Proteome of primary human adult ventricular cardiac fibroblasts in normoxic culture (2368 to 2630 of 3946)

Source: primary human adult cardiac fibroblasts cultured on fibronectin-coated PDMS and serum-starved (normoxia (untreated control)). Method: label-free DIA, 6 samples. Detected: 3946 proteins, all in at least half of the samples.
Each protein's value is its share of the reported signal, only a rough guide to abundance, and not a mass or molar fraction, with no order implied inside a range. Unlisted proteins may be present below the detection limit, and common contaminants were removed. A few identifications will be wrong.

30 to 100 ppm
gene_name,protein_id
AKT1S1,Q96B36
ALDH3A2,P51648
ANKRD13A,Q8IZ07
ARL6IP1,Q15041
ARMC10,Q8N2F6
ASAP2,O43150
CAMK1,Q14012
CARM1,Q86X55
CASP7,P55210
CBFB,Q13951
CD109,Q6YHK3
CD2AP,Q9Y5K6
CDK4,P11802
CDK6,Q00534
COMMD10,Q9Y6G5
COX6C,P09669
CREB1,P16220
CTNNBL1,Q8WYA6
CUL4B,Q13620
CYP1B1,Q16678
DAG1,Q14118
DDB2,Q92466
DERA,Q9Y315
DHRS4,Q9BTZ2
DHX36,Q9H2U1
DIAPH1,O60610
EMC10,Q5UCC4
FCGRT,P55899
FN3KRP,Q9HA64
FNDC3B,Q53EP0
FXR2,P51116
GAMT,Q14353
HLA-F,P30511
HMGCL,P35914
IFT25,Q9Y547
LCLAT1,Q6UWP7
LIMS2,Q7Z4I7
LMAN2L,Q9H0V9
LRRFIP2,Q9Y608
MAPK9,P45984
MICAL1,Q8TDZ2
MMP2,P08253
MRPL40,Q9NQ50
MRPL55,Q7Z7F7
MRPS11,P82912
MRPS31,Q92665
MRPS34,P82930
MVB12A,Q96EY5
MYEF2,Q9P2K5
NDUFAF2,Q8N183
NIF3L1,Q9GZT8
NPEPL1,Q8NDH3
NRDC,O43847
NUDCD1,Q96RS6
NUP98,P52948
PCDHGA11,Q9Y5H2
PDE6D,O43924
PEX14,O75381
PGPEP1,Q9NXJ5
PLA2G4A,P47712
PMPCA,Q10713
POGLUT2,Q6UW63
PPM1B,O75688
PPP4C,P60510
RAB34,Q9BZG1
RABGEF1,Q9UJ41
RAE1,P78406
RANBP3,Q9H6Z4
REEP3,Q6NUK4
RNF14,Q9UBS8
ROCK2,O75116
RRM2B,Q7LG56
S100A16,Q96FQ6
SCYL2,Q6P3W7
SEC14L2,O76054
SEC24C,P53992
SLC1A4,P43007
SLC25A12,O75746
SLC25A20,O43772
SLC44A2,Q8IWA5
SPRYD4,Q8WW59
STX18,Q9P2W9
SUPT16H,Q9Y5B9
TAF15,Q92804
TCERG1,O14776
TMEM192,Q8IY95
TMEM214,Q6NUQ4
TMEM33,P57088
TOM1L2,Q6ZVM7
TUSC3,Q13454
USE1,Q9NZ43
USP39,Q53GS9
USP7,Q93009
VAMP7,P51809
YIPF3,Q9GZM5
ZNF185,O15231

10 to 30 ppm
gene,protein_id
AASDHPPT,Q9NRN7
ABCC1,P33527
ABI3BP,Q7Z7G0
ABRAXAS2,Q15018
ADGRE5,P48960
AGFG2,O95081
ALDH6A1,Q02252
ANO6,Q4KMQ2
APPL1,Q9UKG1
APPL2,Q8NEU8
ARMCX1,Q9P291
ATG7,O95352
BABAM2,Q9NXR7
BAG6,P46379
BOP1,Q14137
CBS,P35520
CDC42EP3,Q9UKI2
CDC5L,Q99459
CDKN2A,P42771
CDS2,O95674
CHID1,Q9BWS9
CHMP6,Q96FZ7
CIAO1,O76071
CLIP1,P30622
CLMP,Q9H6B4
COASY,Q13057
COL12A1,Q99715
COMMD4,Q9H0A8
COMMD7,Q86VX2
COPZ2,Q9P299
CORO2B,Q9UQ03
CPT2,P23786
CSTF1,Q05048
DCAF7,P61962
DCUN1D1,Q96GG9
DCXR,Q7Z4W1
DDX46,Q7L014
ELN,P15502
EMC4,Q5J8M3
ERC1,Q8IUD2
EXOC6B,Q9Y2D4
FAHD2A,Q96GK7
FASN,P49327
FGD4,Q96M96
FTO,Q9C0B1
FUCA2,Q9BTY2
GGT5,P36269
GIT2,Q14161
GOLIM4,O00461
GOLM2,Q6P4E1
GSTT2B,P0CG30
GTF2I,P78347
HBS1L,Q9Y450
HDAC2,Q92769
HMGB3,O15347
HOOK3,Q86VS8
HSD17B11,Q8NBQ5
HSPA14,Q0VDF9
HTRA2,O43464
IFIT2,P09913
INF2,Q27J81
INHBA,P08476
INPP1,P49441
ISG15,P05161
ITSN1,Q15811
JAM3,Q9BX67
KDELR1,P24390
KPNA2,P52292
L3HYPDH,Q96EM0
LACTB2,Q53H82
LAS1L,Q9Y4W2
LDLR,P01130
LOXL3,P58215
LRRC40,Q9H9A6
MAN1B1,Q9UKM7
MAP4K4,O95819
MCRIP1,C9JLW8
MICALL2,Q8IY33
MICOS13,Q5XKP0
MMUT,P22033
MOSPD2,Q8NHP6
MRPL2,Q5T653
MRPL3,P09001
MRPL43,Q8N983
MRPL9,Q9BYD2
MRPS23,Q9Y3D9
MRPS26,Q9BYN8
MSI2,Q96DH6
MYO1E,Q12965
NADK2,Q4G0N4
NCDN,Q9UBB6
NCKAP1,Q9Y2A7
NDUFA4,O00483
NEGR1,Q7Z3B1
NIP7,Q9Y221
NMI,Q13287
NOP10,Q9NPE3
NPC1,O15118
NUBP1,P53384
NUP37,Q8NFH4
OSBPL3,Q9H4L5
PAG1,Q9NWQ8
PARVB,Q9HBI1
PCDH1,Q08174
PCOLCE,Q15113
PDE12,Q6L8Q7
PDE1A,P54750
PDE5A,O76074
PDGFRA,P16234
PDP1,Q9P0J1
PEDS1,A5PLL7
PES1,O00541
PIGT,Q969N2
PIP4P2,Q8N4L2
PLCD1,P51178
PMPCB,O75439
POLDIP2,Q9Y2S7
PPIE,Q9UNP9
PPIL3,Q9H2H8
PPM1A,P35813
PPP1R12C,Q9BZL4
PPP4R1,Q8TF05
PREPL,Q4J6C6
PSMD10,O75832
PTK7,Q13308
PTPN12,Q05209
PTRHD1,Q6GMV3
PUDP,Q08623
QNG1,Q5T6V5
RAB12,Q6IQ22
RAB4B,P61018
RAVER1,Q8IY67
RBM25,P49756
RIPK1,Q13546
RUFY1,Q96T51
SAMD9,Q5K651
SCD,O00767
SEC24A,O95486
SEC62,Q99442
SHPK,Q9UHJ6
SLC12A2,P55011
SLC17A5,Q9NRA2
SLC8A1,P32418
SLK,Q9H2G2
SNX7,Q9UNH6
SPNS1,Q9H2V7
SPTLC1,O15269
SQLE,Q14534
SRSF11,Q05519
STARD3NL,O95772
STRN,O43815
SUN2,Q9UH99
THUMPD1,Q9NXG2
TNPO2/TNPO1,O14787
TOR1AIP2,Q8NFQ8
TRADD,Q15628
TRAM2,Q15035
TRNT1,Q96Q11
TSPYL1,Q9H0U9
VAMP3,Q15836
VASN,Q6EMK4
VIPAS39,Q9H9C1
VPS25,Q9BRG1
VPS26C,O14972
WNT5B,Q9H1J7
ZNF326,Q5BKZ1
ZNF622,Q969S3